Homo sapiens FAM83G – Protein FAM83G

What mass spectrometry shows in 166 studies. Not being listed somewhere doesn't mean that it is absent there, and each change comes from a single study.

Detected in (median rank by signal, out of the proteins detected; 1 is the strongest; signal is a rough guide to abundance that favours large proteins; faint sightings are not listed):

• cultured breast cell line	#1500 of 6900 (1 study)
• epidermis	#920 of 2400 (2 studies, 700 to 1100)
• mesenchymal stem cells	#1700 of 6300 (1 study)
• bronchial epithelial cells	#1800 of 5500 (1 study)
• CHP-212 cells	#1100 of 1900 (1 study)
• organotypic epidermis	#2200 of 6700 (1 study)
• NCI-H2030 cells	#1900 of 5000 (1 study)
• bronchial epithelial cells (Homo sapiens with Severe acute respiratory syndrome-related coronavirus)	#2000 of 5400 (1 study)
• bronchial epithelial cells (Homo sapiens with Severe acute respiratory syndrome coronavirus 2)	#2100 of 5400 (1 study)
• urothelial cells (Homo sapiens with BK polyomavirus)	#2700 of 7500 (1 study)
• urothelial cells	#2700 of 7500 (1 study)
• VL-17A cells	#2700 of 6100 (1 study)
• skin	#2100 of 3400 (3 studies, 1100 to 2700)
• foreskin fibroblasts	#3400 of 9000 (1 study)
• esophagus	#2900 of 6000 (1 study)
• low-grade serous ovarian carcinoma cell lines	#2800 of 5500 (1 study)
• T-REx-293 cells	#3600 of 8900 (1 study)
• Hs 578T cells	#2800 of 5500 (1 study)
• HCT-15 cells	#3000 of 5900 (2 studies, 1500 to 4400)
• limbal epithelial stem cells	#2500 of 4100 (1 study)
• epidermis of skin equivalent	#2400 of 3700 (1 study)
• articular chondrocytes	#3500 of 7200 (1 study)
• stratum corneum	#2400 of 3500 (1 study)
• SW480 cells	#3700 of 7900 (3 studies, 3600 to 5300)
• 1321N1 cells	#4500 of 11000 (1 study)
• HFFF2 cells (Homo sapiens with Human betaherpesvirus 5)	#3500 of 6800 (1 study)
• 1BR3-hTERT cells	#3700 of 7400 (1 study)
• HCCLM3 cells	#3300 of 5800 (1 study)
• skin organoid epidermis	#3700 of 7100 (1 study)
• HaCaT cells	#4000 of 8400 (3 studies, 4000 to 5500)
• THP-1 cells	#3700 of 7100 (1 study)
• liver spheroids	#3400 of 5900 (1 study)
• OVCAR-8 cells	#3700 of 6600 (1 study)
• aortic smooth muscle cells	#3300 of 5300 (1 study)
• metastatic pancreatic ductal adenocarcinoma tumor	#3800 of 7000 (1 study)
• Calu-3 cells (Homo sapiens with Severe acute respiratory syndrome coronavirus 2)	#4000 of 7500 (2 studies, 3500 to 4500)
• bone marrow mesenchymal stem cells	#3900 of 7100 (1 study)
• HaCaT cells (Homo sapiens with Human alphaherpesvirus 1)	#3800 of 6600 (1 study)
• kidney tubular epithelial cells	#4500 of 9200 (1 study)
• keratinocytes	#3300 of 4900 (1 study)
• oral squamous cell carcinoma	#3200 of 4600 (1 study)
• gastric cancer cell lines	#4100 of 7500 (1 study)
• A375 cells	#4400 of 8500 (2 studies, 3500 to 5300)
• KM12 cells	#4000 of 6700 (1 study)
• SU.86.86 cells	#4300 of 7900 (1 study)
• HCT116 cells	#4100 of 7000 (12 studies, middle half 3300 to 4700)
• colon cancer cells	#3800 of 6100 (1 study)
• Huh7 cells	#4600 of 8900 (2 studies, 4600 to 4700)
• HT-1080 cells	#4600 of 8900 (1 study)
• U2OS cells	#4300 of 7600 (7 studies, 3200 to 6300)
• LS180 cells	#5100 of 11000 (1 study)
• RKO cells	#4200 of 7100 (4 studies, 3600 to 5100)
• Merkel cell carcinoma xenograft tumor (Homo sapiens with Mus musculus)	#5100 of 11000 (1 study)
• osteosarcoma cells	#4200 of 7100 (1 study)
• iPSC-derived retinal pigment epithelium	#4300 of 7600 (1 study)
• A549-ACE2 cells (Homo sapiens with Severe acute respiratory syndrome coronavirus 2)	#3900 of 6000 (2 studies, 3800 to 4000)
• colon goblet cells	#4100 of 6800 (1 study)
• embryonic stem cells	#4700 of 9000 (1 study)
• osteoblasts	#4200 of 7100 (1 study)
• MDA-MB-231 cells	#4300 of 7100 (6 studies, 3100 to 6600)
• HepG2 cells	#4700 of 8200 (4 studies, 1100 to 6100)
• GP2d cells	#4100 of 6200 (1 study)
• hTERT RPE-1 cells	#4600 of 7800 (2 studies, 3800 to 5300)
• SNU-C5 cells (Homo sapiens with Escherichia coli)	#4900 of 9100 (1 study)
• SNU-C5 cells	#4600 of 8000 (1 study)
• HFFF-TERT fibroblasts (Homo sapiens with Human betaherpesvirus 5)	#4600 of 7800 (1 study)
• SK-MEL-28 cells	#5400 of 11000 (1 study)
• MIA PaCa-2 cells	#4300 of 6900 (2 studies, 4000 to 4600)
• induced pluripotent stem cells	#4500 of 7500 (4 studies, 4000 to 5200)
• HUVEC-CS cells	#4000 of 5900 (1 study)
• Hep3B2.1-7 cells	#4300 of 6600 (1 study)
• A549 cells	#4700 of 7900 (7 studies, 3100 to 5600)
• LS1034 cells	#4700 of 7900 (1 study)
• N/TERT-1 keratinocytes	#4400 of 6900 (1 study)
• head and neck squamous cell carcinoma tumor	#5100 of 9200 (1 study)
• BJ-5ta cells	#4300 of 6400 (1 study)
• embryoid bodies	#5200 of 9500 (1 study)
• A549 cells (Homo sapiens with Influenza A virus)	#5000 of 8800 (2 studies, 4000 to 6000)
• A549-ACE2 cells	#4300 of 6300 (1 study)
• MCF7 cells	#4700 of 7800 (7 studies, 2700 to 5500)
• Huh7 cells (Homo sapiens with MERS coronavirus)	#4500 of 6900 (1 study)
• giant cell tumor of bone cells	#4600 of 7000 (1 study)
• intestinal organoid monolayers (Homo sapiens with microbial community)	#4300 of 6300 (1 study)
• renal proximal tubular epithelial cells	#4700 of 7500 (1 study)
• PANC-1 cells	#4700 of 7500 (2 studies, 4200 to 5300)
• SW620 cells	#4900 of 7900 (1 study)
• SNU-423 cells	#4500 of 6600 (1 study)
• LM2 cells	#4700 of 7400 (1 study)
• MCF10A cells	#5000 of 8400 (2 studies, 4400 to 5700)
• fibroblasts	#4500 of 6800 (1 study)
• renal proximal tubular epithelial cells (Homo sapiens with BK polyomavirus)	#4800 of 7500 (1 study)
• DLD-1 cells	#5400 of 9300 (2 studies, 5300 to 5400)
• colon organoids	#4800 of 7500 (1 study)
• transplanted colon organoids	#4600 of 6700 (1 study)
• ARPE-19 cells	#5100 of 8300 (1 study)
• NCI-H1975 cells	#5100 of 7900 (1 study)
• IMR-90 cells	#5000 of 7500 (1 study)
• iPSC-derived cardiomyocytes	#6100 of 11000 (1 study)
• NCI-H1568 cells	#4900 of 7200 (1 study)
• HFFF-TERT fibroblasts (Homo sapiens with human cytomegalovirus)	#5000 of 7300 (1 study)
• BLM cells	#5100 of 7700 (1 study)
• BT-20 cells	#5300 of 8100 (1 study)
• HT-29 cells	#5100 of 7500 (3 studies, 4200 to 6600)
• HEK293 cells	#5500 of 8000 (4 studies, 2100 to 6200)
• lung	#5800 of 8800 (1 study)
• KYSE-270 cells	#5700 of 8300 (1 study)
• MDA-MB-468 cells	#6500 of 11000 (1 study)
• trophectoderm-like cells	#5900 of 8600 (1 study)
• COR-L24 cells	#5900 of 8500 (1 study)
• PSN1 cells	#6100 of 8900 (1 study)
• colorectal tumor	#6700 of 10000 (1 study)

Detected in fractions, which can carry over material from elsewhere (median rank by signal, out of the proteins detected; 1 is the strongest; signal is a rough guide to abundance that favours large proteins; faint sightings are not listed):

• BJAB cells, cell surface	#180 of 940 (1 study)
• Huh7 cells, cytoplasm	#1500 of 5700 (1 study)

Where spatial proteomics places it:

• cytosol, including cytoskeleton	HCC827 cells, NCI-H322 cells, U251 cells

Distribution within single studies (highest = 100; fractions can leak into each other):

• pleura cancer cell lines 100, esophagus cancer cell lines 38, stomach cancer cell lines 36, large intestine cancer cell lines 25, down to kidney cancer cell lines 6
• BT-20 cells 100, HCC1419 cells 93, HCC38 cells 71, HCC1143 cells 71, down to CAL-51 cells 35
• foreskin fibroblasts 100, embryonic stem cells 53, embryoid bodies 43
• SU.86.86 cells 100, COR-L24 cells 41, KYSE-270 cells 41
• SNU-182 cells 100, HuH-1 cells 45, Hep3B cells 41, HuH-6 cells 35, down to HLE cells 2
• SNU-182 cells 100, HuH-1 cells 45, Hep3B cells 41, Huh-6 cells 35, down to HLE cells 2

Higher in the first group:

• NS1 G184R vs NS1 G184 virus (dsRNA-binding mutant, F103/M106 background) [human A549 cells]: 1.8× (n=6)
• SARS-CoV-2 infection (24 h) vs uninfected [human A549-ACE2 cells]: 1.4× (n=2)
• IFN-gamma vs untreated [concentrated conditioned medium of human bone marrow-derived multipotent stromal cells cultured in serum-free medium]: quantified only in IFN-gamma (n=4)
• Torin plus ATR inhibitor vs Torin alone [cultured human cells (FamC set)]: 1.4× (n=4)
• KRAS G13D vs wild-type KRAS expression [human HEK293 Flp-In T-REx cells with tetracycline-induced KRAS-APEX2 fusion]: 1.7× (n=3)
• ATP5F1B knockout vs wild type [human HEK293 cells]: 2.2× (n=3)
• SDHA knockout vs control [human HEK293 cells]: 1.9× (n=3)
• hypoxia (1% O2, 1 week) vs normoxia (21% O2) [human HEK293 wild-type cells]: 5.5× (n=3)
• MG132 vs DMSO in complete medium [human HEK293T cells]: 2.6× (n=4)
• MG132 vs DMSO in cysteine-free medium [human HEK293T cells]: 1.7× (n=4)
• MG132 (from 2 h after infection) vs no MG132, in vaccinia virus infection at 12 h [human HFFF-TERT fibroblasts]: 1.5× (n=3)
• elesclomol with CuCl2 vs vehicle (DMSO) [human HT-1080 fibrosarcoma cells]: 1.3× (n=3)
• passage 0 vs day 17 of differentiation [human induced pluripotent stem cells differentiated into keratinocytes in culture]: 1.7× (n=5)
• erdafitinib-resistant vs parental [human JMSU1 bladder cancer cells]: 1.5× (n=3)
• TGFb vs serum-free medium alone [human LX2 hepatic stellate cells]: 1.6× (n=3)
• long-term estrogen-deprived (LTED) vs parental, both serum-starved and unstimulated [human MCF7 breast cancer cells]: 1.6× (n=3)
• tamoxifen-resistant (TAMR) vs parental, both serum-starved and unstimulated [human MCF7 breast cancer cells]: 1.6× (n=3)
• 3 nM carfilzomib (16 h) vs DMSO [human OPM2 multiple myeloma cells]: 1.8× (n=3)
• wheldone (1 µM, 24 h) vs DMSO [human OVCAR3 ovarian cancer cells]: 1.5× (n=3)
• 12 h after enzymatic dissociation vs undissociated monolayer [human induced pluripotent stem cell-derived retinal pigment epithelium monolayers]: 2.6× (n=3)
• 48 h after enzymatic dissociation vs undissociated monolayer [human induced pluripotent stem cell-derived retinal pigment epithelium monolayers]: 1.8× (n=3)
• 10-fold excess cysteine vs complete medium (24 h) [human SKBR3 cells]: quantified only in excess cys (n=3)
• temozolomide for 3 days vs untreated [human U251 glioblastoma cells under continuous temozolomide treatment]: 2.1× (n=5)
• temozolomide for 6 days vs untreated [human U251 glioblastoma cells under continuous temozolomide treatment]: 2.5× (n=5)
• temozolomide for 10 days vs untreated [human U251 glioblastoma cells under continuous temozolomide treatment]: 2.4× (n=5)
• temozolomide for 13 days vs untreated [human U251 glioblastoma cells under continuous temozolomide treatment]: 1.5× (n=5)
• temozolomide for 21 days vs untreated [human U251 glioblastoma cells under continuous temozolomide treatment]: 1.7× (n=5)

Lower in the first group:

• 6 Gy irradiation (48 h) vs untreated, in PBRM1 knockout cells [human 1BR3-hTERT immortalized fibroblasts]: 1.9× (n=2)
• 22Rv1 prostate cancer cells vs benign RWPE-1 cells, both in MEM [human 22Rv1 prostate cancer cells vs human RWPE-1 benign prostate epithelial cells]: quantified only in RWPE-1 MEM (n=3)
• cortical organoids (IDMA medium) vs undifferentiated iPSCs [10-week cortical organoids differentiated from human induced pluripotent stem cells vs human induced pluripotent stem cells (UCLiOO017-A-1 line)]: quantified only in iPSC (n=3)
• Torin vs DMSO [cultured human cells (FamC set)]: 1.4× (n=4)
• embryoid bodies vs iPSCs [embryoid bodies differentiated from human hi12 iPSCs vs human hi12 induced pluripotent stem cells]: 2.2× (n=3)
• BI03058451 (1 µM, 24 h) vs DMSO [human HEK293 cells]: 1.5× (n=3)
• MVA infection with cytosine arabinoside (18 h) vs mock-infected [human HFFF-TERT telomerase-immortalised foreskin fibroblasts]: 1.5× (n=2)
• DMAG-17 (3 days) vs untreated [proliferative early-passage human IMR90 lung fibroblasts]: 2.8× (n=3)
• serum starvation (0.01% FBS, 1 day) vs complete medium [proliferative early-passage human IMR90 lung fibroblasts]: 2.1× (n=3)
• day 1 vs day 0 of neuronal differentiation [H9 human embryonic stem cells differentiating into induced neurons by NGN2 induction]: 4× (n=2)
• day 2 vs day 0 of neuronal differentiation [H9 human embryonic stem cells differentiating into induced neurons by NGN2 induction]: 5.9× (n=2)
• day 4 vs day 0 of neuronal differentiation [H9 human embryonic stem cells differentiating into induced neurons by NGN2 induction]: 41× (n=2)
• day 6 vs day 0 of neuronal differentiation [H9 human embryonic stem cells differentiating into induced neurons by NGN2 induction]: 140× (n=2); this study has 3 more such comparisons
• day 7 of neuronal induction vs undifferentiated iPSCs [human iPSC-derived cells carrying doxycycline-inducible NGN2, cultured feeder-free]: quantified only in iPSC (n=3)
• day 14 of neuronal induction vs undifferentiated iPSCs [human iPSC-derived cells carrying doxycycline-inducible NGN2, cultured feeder-free]: quantified only in iPSC (n=3)
• day 17 of differentiation vs day 0 [human induced pluripotent stem cells differentiated into keratinocytes in culture]: 1.6× (n=5)
• day 11 of differentiation vs day 0 iPSCs [human Ff-I01 iPSCs differentiated into hepatocyte-like cells in 2D culture]: 1.7× (n=3)
• day 13 of differentiation vs day 0 iPSCs [human Ff-I01 iPSCs differentiated into hepatocyte-like cells in 2D culture]: 1.8× (n=3)
• LNCaP prostate cancer cells vs benign RWPE-1 cells, both in MEM [human LNCaP prostate cancer cells vs human RWPE-1 benign prostate epithelial cells]: quantified only in RWPE-1 MEM (n=3)
• A-83-01 vs no inhibitor, both with TGFb [human LX2 hepatic stellate cells]: 1.5× (n=3)
• palbociclib (7 days) vs DMSO, in serum-containing medium [human MDA-MB-231 breast cancer cells]: 1.4× (n=2)
• day 2 vs day 0 of adipogenic induction, no inhibitor [human mesenchymal stem cells during induced adipogenic differentiation]: 1.9× (n=3)
• RMC-7977 (168 h) vs DMSO [human PANC-1 pancreatic cancer cells]: 1.6× (n=3)
• PC3 prostate cancer cells vs benign RWPE-1 cells, both in MEM [human PC3 prostate cancer cells vs human RWPE-1 benign prostate epithelial cells]: quantified only in RWPE-1 MEM (n=3)
• differentiation for 10 days vs undifferentiated, wild type [human SH-SY5Y neuroblastoma cells]: 1.8× (n=3)
• 2% DMSO vs N2B27 medium without DMSO [human naive pluripotent stem cells differentiated in 2D culture toward trophectoderm]: 1.5×

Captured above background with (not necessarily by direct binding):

• wild-type (0 h) CK1α pull-down vs CK1α knockout [anti-CK1α immunoprecipitates from human cultured cells]: quantified only in WT 0 h (n=4)
• wild-type (2 h) CK1α pull-down vs CK1α knockout [anti-CK1α immunoprecipitates from human cultured cells]: quantified only in WT 2 h (n=4)
• HA-miniTurboID-DPP9 S730A pull-down vs cells without bait, both with thapsigargin [streptavidin pull-downs of biotinylated proteins from human HEK293 DPP9 knockout Flp-In T-REx cells]: 22× (n=2)
• TurboID-RNF10 (24 h) pull-down vs TurboID-eGFP (6 h induction) pull-down [streptavidin pull-downs of biotinylated proteins from human HEK293 Flp-In cells expressing TurboID-RNF10 vs streptavidin pull-downs of biotinylated proteins from human HEK293 Flp-In cells expressing TurboID-eGFP]: 7.2× (n=3)
• TurboID-TRIM52 pull-down vs TurboID-EGFP pull-down, both untreated [streptavidin pull-downs of biotinylated proteins from human RKO cells expressing TurboID-TRIM52 vs streptavidin pull-downs of biotinylated proteins from human RKO cells expressing TurboID-EGFP]: 8.7× (n=3)

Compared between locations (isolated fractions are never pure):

• foreskin fibroblasts vs H9 embryonic stem cells [Homo sapiens]: 1.9× higher (n=3)
• foreskin fibroblasts vs HS980 embryonic stem cells [Homo sapiens]: 1.6× higher (n=3)
• RKO cells vs iPSCs [Homo sapiens]: 1.3× higher (n=3)

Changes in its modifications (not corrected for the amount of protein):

• S124 phosphorylation (A6ND36): 10 µM L41 (72 h) vs untreated [human U251 glioblastoma cells]: 1.9× lower (n=4)
• S127 phosphorylation (A6ND36): 10% serum (10 min) vs untreated [human BT-474 cells]: 2.9× lower (n=4)
• S127 phosphorylation (A6ND36): 10 µM L41 (72 h) vs untreated [human U251 glioblastoma cells]: 1.8× lower (n=4)
• S356 phosphorylation (A6ND36): 30 min anti-IgM stimulation vs unstimulated, both with DMSO solvent [human BL-2 Burkitt lymphoma cells]: 1.5× lower (n=2)
• S356 phosphorylation (A6ND36): MRTX1257 (72 h) vs DMSO [human NCI-H358 lung cancer cells]: 1.3× lower (n=4)
• S356 phosphorylation (A6ND36): 4 days vs 0 min of differentiation [human pluripotent stem cells differentiating into cerebral organoids]: 1.5× lower (n=4)
• S356 phosphorylation (A6ND36): 8 days vs 0 min of differentiation [human pluripotent stem cells differentiating into cerebral organoids]: 2.1× lower (n=4)
• S356 phosphorylation (A6ND36): LB-100 (4 µM, 12 h) vs untreated [human SW-480 colorectal adenocarcinoma cells]: 1.5× higher (n=4)
• S356 phosphorylation (A6ND36): 10 µM L41 (72 h) vs untreated [human U251 glioblastoma cells]: 1.7× lower (n=4)
• S4 phosphorylation (A6ND36): 10% serum (10 min) vs untreated [human cardiac myocytes (HCM) in culture]: 1.7× lower (n=4)
• S610 phosphorylation (A6ND36): 10% serum (10 min) vs untreated [human cardiac myocytes (HCM) in culture]: 4.2× lower (n=4)
• S610 phosphorylation (A6ND36): 10% serum (10 min) vs untreated [human HaCaT cells]: 2.3× lower (n=4)
• S610 phosphorylation (A6ND36): USP7 inhibitor (2 h) vs untreated [human retinal pigment epithelial cells]: 1.6× lower (n=3)
• S610 phosphorylation (A6ND36): USP7 inhibitor (4 h) vs untreated [human retinal pigment epithelial cells]: 1.6× lower (n=2)
• S610 phosphorylation (A6ND36): okadaic acid vs untreated [human retinal pigment epithelial cells]: 1.5× lower (n=3)
• S610 phosphorylation (A6ND36): DYRK1B-SFB overexpression (doxycycline, 36 h) vs DYRK1B control line [human RPE1 epithelial cells]: 1.4× lower (n=2)
• S614 phosphorylation (A6ND36): USP7 inhibitor (2 h) vs untreated [human retinal pigment epithelial cells]: 1.4× lower (n=3)
• S614 phosphorylation (A6ND36): USP7 inhibitor (4 h) vs untreated [human retinal pigment epithelial cells]: 1.6× lower (n=2)
• S614 phosphorylation (A6ND36): okadaic acid vs untreated [human retinal pigment epithelial cells]: 1.4× lower (n=3)
• S616 phosphorylation (A6ND36): 10% serum (10 min) vs untreated [human BT-474 cells]: 4.7× lower (n=4)
• S616 phosphorylation (A6ND36): 10% serum (10 min) vs untreated [human DLD-1 cells]: 6.5× lower (n=4)
• S616 phosphorylation (A6ND36): 10% serum (10 min) vs untreated [human MIA PaCa-2 cells]: 13× lower (n=4)
• S616 phosphorylation (A6ND36): DYRK1A(WT)-SFB overexpression vs parental [human RPE-1 retinal pigment epithelial cells]: 1.8× higher (n=4)
• S616 phosphorylation (A6ND36): kinase-dead DYRK1A(K188R)-SFB vs wild-type DYRK1A-SFB overexpression [human RPE-1 retinal pigment epithelial cells]: 1.9× lower (n=4)
• S634 phosphorylation (A6ND36): 10% serum (10 min) vs untreated [human cardiac myocytes (HCM) in culture]: 1.8× higher (n=4)
• S634 phosphorylation (A6ND36): 10% serum (10 min) vs untreated [human DLD-1 cells]: 1.9× higher (n=4)
• S634 phosphorylation (A6ND36): 10% serum (10 min) vs untreated [human HaCaT cells]: 2.7× higher (n=4)
• S634 phosphorylation (A6ND36): 10% serum (10 min) vs untreated [human ML-1 cells]: 2× higher (n=4)
• S650 phosphorylation (A6ND36): HBSS starvation (1 h) vs fed DMEM [human A549 cells]: 3.8× higher (n=6)
• S650 phosphorylation (A6ND36): 10% serum (10 min) vs untreated [human BT-474 cells]: 2.1× lower (n=4)
• S650 phosphorylation (A6ND36): 10% serum (10 min) vs untreated [human cardiac myocytes (HCM) in culture]: 2.4× higher (n=4)
• S650 phosphorylation (A6ND36): 10% serum (10 min) vs untreated [human HaCaT cells]: 2.3× higher (n=4)
• S650 phosphorylation (A6ND36): Salmonella infection (30 min) vs uninfected [human HCT116 cells]: 3.3× higher (n=3)
• S650 phosphorylation (A6ND36): Salmonella infection for 2 h vs 30 min [human HCT116 cells]: 2× lower (n=3)
• S650 phosphorylation (A6ND36): 10% serum (10 min) vs untreated [human ML-1 cells]: 1.8× higher (n=4)
• S650 phosphorylation (A6ND36): LB-100 (4 µM, 12 h) vs untreated [human SW-480 colorectal adenocarcinoma cells]: 4.1× higher (n=4)
• S688 phosphorylation (A6ND36): LB-100 (4 µM, 12 h) vs untreated [human SW-480 colorectal adenocarcinoma cells]: quantified only in LB-100 (n=4)
• S726 phosphorylation (A6ND36): 10% serum (10 min) vs untreated [human HaCaT cells]: 3.6× lower (n=4)
• S726 phosphorylation (A6ND36): 4 days vs 0 min of differentiation [human pluripotent stem cells differentiating into cerebral organoids]: 1.8× lower (n=4)
• S726 phosphorylation (A6ND36): 8 days vs 0 min of differentiation [human pluripotent stem cells differentiating into cerebral organoids]: 2.1× lower (n=4)
• S760 phosphorylation (A6ND36): RICTOR shRNA vs scrambled shRNA, both not irradiated [human ACHN kidney cancer cells with RICTOR shRNA vs human ACHN kidney cancer cells with scrambled shRNA]: 1.6× higher (n=4)
• S760 phosphorylation (A6ND36): 10% serum (10 min) vs untreated [human HaCaT cells]: 1.8× lower (n=4)
• S760 phosphorylation (A6ND36): Salmonella infection (30 min) vs uninfected [human HCT116 cells]: 2× lower (n=3)
• S760 phosphorylation (A6ND36): Salmonella infection (2 h) vs uninfected [human HCT116 cells]: 1.6× lower (n=3)
• S760 phosphorylation (A6ND36): cisplatin for 24 h vs untreated, V5 control cells [human OVCAR5 ovarian cancer cells]: quantified only in V5 untreated (n=4)
• S760 phosphorylation (A6ND36): vvDD-IL2 vaccinia virus infection vs mock [human PANC-1 pancreatic carcinoma cells]: 1.4× lower (n=4)
• S760 phosphorylation (A6ND36): USP7 inhibitor (2 h) vs untreated [human retinal pigment epithelial cells]: 1.3× higher (n=3)
• S760 phosphorylation (A6ND36): okadaic acid vs untreated [human retinal pigment epithelial cells]: 2.2× higher (n=3)
• S760 phosphorylation (A6ND36): 4 days vs 0 min of differentiation [human pluripotent stem cells differentiating into cerebral organoids]: 2.3× lower (n=4)
• S760 phosphorylation (A6ND36): 8 days vs 0 min of differentiation [human pluripotent stem cells differentiating into cerebral organoids]: 2.6× lower (n=4)